== Amuc_0872 – Acetylornithine and succinylornithine aminotransferase in Akkermansia muciniphila ==

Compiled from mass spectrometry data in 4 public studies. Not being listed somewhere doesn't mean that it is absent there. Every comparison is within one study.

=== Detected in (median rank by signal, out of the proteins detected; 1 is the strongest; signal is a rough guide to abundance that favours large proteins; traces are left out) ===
  cultured cells | rank 230 of 1100 (2 studies, 160 to 300)
  feces (Mus musculus with Bacteroides caecimuris with Akkermansia muciniphila) | rank 1400 of 3900 (1 study)

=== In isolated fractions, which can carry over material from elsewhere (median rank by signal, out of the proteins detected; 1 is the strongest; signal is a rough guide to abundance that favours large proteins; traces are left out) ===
  cultured cells, extracellular vesicles | rank 100 of 1200 (1 study)
  cultured cells, EV-free supernatant | rank 240 of 1000 (1 study)

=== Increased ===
  feces of gnotobiotic mice colonized with Bacteroides caecimuris; added Akkermansia muciniphila vs Bacteroides caecimuris alone, in control mice: quantified only in wild type, +Akkermansia (n=6)
  feces of gnotobiotic mice colonized with Bacteroides caecimuris; added Akkermansia muciniphila vs Bacteroides caecimuris alone, in Hsp60-deleted mice: quantified only in Hsp60 deletion, +Akkermansia (n=6)